GLO4 Peroxisomal (S)-2-hydroxyacid oxidase GLO4, Arabidopsis thaliana [Q9LJH5]

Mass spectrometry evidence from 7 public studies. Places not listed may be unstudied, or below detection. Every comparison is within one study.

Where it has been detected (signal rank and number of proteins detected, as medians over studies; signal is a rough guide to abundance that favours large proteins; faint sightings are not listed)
root — #2800 of 7600 (3 studies, 2400 to 4600)

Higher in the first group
pNHP1 line vs wild type — leaves of 28-day-old Arabidopsis thaliana plants — 1.6-fold (n=3)
pNHP2 line vs wild type — leaves of 28-day-old Arabidopsis thaliana plants — 1.5-fold (n=3)
Cvi-0 vs Col-0, imbibed seeds, monosomal fraction — seeds of Arabidopsis thaliana accession Cvi-0 vs seeds of Arabidopsis thaliana accession Col-0 — 2.2-fold (n=3)
snap33-1 mutant vs wild type — 12-day-old Arabidopsis thaliana seedlings — 1.9-fold (n=3)
nitrogen starvation vs control with nitrogen, in atg7 knockout — Arabidopsis thaliana plants — 4-fold (n=4)